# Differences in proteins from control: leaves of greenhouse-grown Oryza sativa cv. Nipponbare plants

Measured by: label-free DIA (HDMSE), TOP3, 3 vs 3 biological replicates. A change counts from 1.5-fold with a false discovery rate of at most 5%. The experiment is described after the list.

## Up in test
LOC_Os12g37260, Lipoxygenase: 24×
JAC1, Dirigent protein: 24×
Cht8, Chitinase 8: 17×
Os12g0628600, Thaumatin-like protein: 17×
Os07g0129300, Os07g0129300 protein: 11×
prx86, Peroxidase: 8.9×
pinA, Bowman-Birk type proteinase inhibitor A: 8.5×
Os01g0123900, Os01g0123900 protein: 7.4×
Os09g0538000, Os09g0538000 protein: 4.4×
LOC_Os12g02330, Non-specific lipid-transfer protein: 4.3×
LOC_Os10g39260, Eukaryotic aspartyl protease family protein, expressed: 4×
Os01g0382400, Os01g0382400 protein: 3.9×
GSTU6, Probable glutathione S-transferase GSTU6: 3.8×
Os02g0612900, Os02g0612900 protein: 3.4×
prx22, Peroxidase: 3.4×
POX22.3, Peroxidase 22.3: 3.2×
Os08g0114300, Os08g0114300 protein: 3.2×
Os09g0467200, Os09g0467200 protein: 3.1×
Os09g0482200, Os09g0482200 protein: 3×
Os08g0434300, Malate dehydrogenase: 2.9×
Os09g0537700, Drought-induced S-like ribonuclease: 2.9×
LOC_Os12g38170, Os12g0569500 protein: 2.6×
Os09g0115500, CBS domain containing protein-like: 2.5×
THI1, Thiamine thiazole synthase, chloroplastic: 2.3×
Os09g0529100, Os09g0529100 protein: 2.3×
Os04g0650000, Oryzain alpha chain: 2.3×
Os04g0688300, Peroxidase: 2.3×
RAP, Aspartic proteinase: 2.2×
Os04g0688100, Peroxidase: 2.2×
Os01g0926300, Os01g0926300 protein: 2.2×
R40G2, Ricin B-like lectin R40G2: 2.2×
AOC, Allene oxide cyclase, chloroplastic: 2.2×
Os11g0199200, Protein disulfide-isomerase: 2.1×
LOC_Os03g06200, Phosphoserine aminotransferase: 2.1×
LOC_Os03g62370, Os03g0840200 protein: 2.1×
Os04g0687100, OSJNBa0070M12.12 protein: 2.1×
GLYI-11, Lactoylglutathione lyase: 2×
dip3, DIP3: 1.9×
Os04g0456700, OSJNBa0006M15.20 protein: 1.9×
Os01g0563000, Peptidylprolyl isomerase: 1.9×
Os06g0632200, Os06g0632200 protein: 1.8×
prx15, Peroxidase: 1.8×
SODCC2, Superoxide dismutase [Cu-Zn] 2: 1.8×
Os02g0753300, Os02g0753300 protein: 1.8×
Os03g0670700, Os03g0670700 protein: 1.8×
Os01g0104400, Os01g0104400 protein: 1.8×
NDKR, Nucleoside diphosphate kinase 1: 1.8×
LOC_Os03g60620, Heat shock cognate 70 kDa protein 2, putative, expressed: 1.8×
SODCC1, Superoxide dismutase [Cu-Zn] 1: 1.8×
Os07g0500300, Chitinase III-like protein: 1.7×
LTP2-B, Non-specific lipid-transfer protein 2B: 1.7×
Os07g0147900, Ferredoxin--NADP reductase, embryo isozyme, chloroplastic: 1.7×
Os04g0650800, D-3-phosphoglycerate dehydrogenase: 1.7×
PRXIIC, Peroxiredoxin-2C: 1.7×
CEBIP, Chitin elicitor-binding protein: 1.6×
LOC_Os10g31950, 3-ketoacyl-CoA thiolase 2, peroxisomal, putative, expressed: 1.6×
LOC_Os03g14450, Enolase 2, putative, expressed: 1.6×
Os01g0953600, Probable NADPH:quinone oxidoreductase 1: 1.6×
Os01g0760600, Aspartate aminotransferase, cytoplasmic: 1.6×
Os03g0815200, Probable methylenetetrahydrofolate reductase (NADH): 1.6×
LOC_Os12g43600, Glycine-rich RNA-binding protein GRP1A, putative, expressed: 1.6×
GLN1-1, Glutamine synthetase cytosolic isozyme 1-1: 1.6×
MSRA4, Peptide methionine sulfoxide reductase A4, chloroplastic: 1.6×
LOC_Os10g41410, Nucleoside diphosphate kinase: 1.6×
Os07g0609000, Os07g0609000 protein: 1.6×
Os05g0116000, Os05g0116000 protein: 1.6×
Os07g0413800, Os07g0413800 protein: 1.5×
Os01g0817700, Os01g0817700 protein: 1.5×

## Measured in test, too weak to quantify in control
GME-2, GDP-mannose 3,5-epimerase 2: 3/3 replicates
AGPS1, Glucose-1-phosphate adenylyltransferase small subunit 1, chloroplastic/amyloplastic: 3/3 replicates
ME6, NADP-dependent malic enzyme, chloroplastic: 3/3 replicates
METK3, S-adenosylmethionine synthase 3: 3/3 replicates
PRX112, Peroxidase 2: 3/3 replicates
Os02g0117700, UTP--glucose-1-phosphate uridylyltransferase: 3/3 replicates

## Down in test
Os01g0357100, Ferredoxin--nitrite reductase, chloroplastic: 4.1×
PIP1-2, Probable aquaporin PIP1-2: 3.7×
psbB, Photosystem II CP47 reaction center protein: 3.5×
prx41, Peroxidase: 3.4×
psbD, Photosystem II D2 protein: 2.6×
Os03g0122200, Os03g0122200 protein: 2.4×
Os12g0189300, Os12g0189300 protein: 2.4×
TUBA, Tubulin alpha-2 chain: 2.4×
PORB, Protochlorophyllide reductase B, chloroplastic: 2.3×
psbC, Photosystem II CP43 reaction center protein: 2.3×
rpl2-A, Large ribosomal subunit protein uL2cz/uL2cy: 2.1×
Os01g0208700, Os01g0208700 protein: 2.1×
Os06g0306300, Peroxidase: 2.1×
TUBB1, Tubulin beta-1 chain: 2×
rpl16, Large ribosomal subunit protein uL16c: 2×
atpF, ATP synthase subunit b, chloroplastic: 2×
psbA, Photosystem II protein D1: 2×
Os10g0492300, Os10g0492300 protein: 1.9×
Os05g0429400, Os05g0429400 protein: 1.9×
Os04g0266900, OSJNBa0072D08.7 protein: 1.9×
Os07g0577600, Chlorophyll a-b binding protein, chloroplastic: 1.9×
RCABP69, Chlorophyll a-b binding protein, chloroplastic: 1.8×
Os04g0538166, Os04g0538166 protein: 1.8×
LOC_Os03g15870, 50S ribosomal protein L4, chloroplast, putative, expressed: 1.8×
psaB, Photosystem I P700 chlorophyll a apoprotein A2: 1.8×
LOC_Os11g48080, Os11g0708500 protein: 1.8×
Os02g0285300, Os02g0285300 protein: 1.7×
TUBA1, Tubulin alpha-1 chain: 1.7×
SUS1, Sucrose synthase 1: 1.7×
Os06g0611900, Os06g0611900 protein: 1.6×
Os01g0711400, Os01g0711400 protein: 1.6×
TUBB7, Tubulin beta-7 chain: 1.6×
Os09g0249700, Os09g0249700 protein: 1.6×
Os07g0562700, Chlorophyll a-b binding protein, chloroplastic: 1.6×
Os03g0315800, Os03g0315800 protein: 1.6×
Os08g0487800, Os08g0487800 protein: 1.5×
CAD8B, Probable cinnamyl alcohol dehydrogenase 8B: 1.5×
GME-1, GDP-mannose 3,5-epimerase 1: 1.5×
HEMB, Delta-aminolevulinic acid dehydratase, chloroplastic: 1.5×
Os01g0191200, Os01g0191200 protein: 1.5×
TUBB3, Tubulin beta-3 chain: 1.5×

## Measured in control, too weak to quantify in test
SUS3, Sucrose synthase 3: 3/3 replicates

What differed: Schizotetranychus oryzae infestation vs control. Nipponbare rice plants grown in a greenhouse were infested with the spider mite Schizotetranychus oryzae by placing them next to heavily infested plants, or kept apart as controls. Leaves were sampled early in the infestation. Their proteomes were compared by label-free data-independent mass spectrometry. The authors consider Nipponbare tolerant to this mite, and mite feeding is known to trigger jasmonate-driven defenses in plants.

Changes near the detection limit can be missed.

Higher in infested leaves are classic herbivore and pathogen defense proteins: a lipoxygenase of the jasmonate pathway, the jasmonate-inducible dirigent protein JAC1, chitinase 8, a thaumatin-like protein, a Bowman-Birk protease inhibitor and several class III peroxidases. Lower are photosystem II core subunits (D1, D2, CP43 and CP47), some light-harvesting proteins and tubulins.